# tpiA (Triosephosphate isomerase) in Yersinia pestis

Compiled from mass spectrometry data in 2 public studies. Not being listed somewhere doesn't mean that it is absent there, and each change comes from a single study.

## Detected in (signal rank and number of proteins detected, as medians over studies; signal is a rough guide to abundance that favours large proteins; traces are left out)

- cultured cells	no. 61 of 1600 (1 study)
- flea proventriculus (Yersinia pestis with Xenopsylla cheopis)	no. 93 of 1300 (1 study)

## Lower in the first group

- hdfR deletion vs wild type, grown at 37 °C, in Yersinia pestis KIM10+ grown in LB broth at 37 °C to mid-exponential phase: 2x (n=5)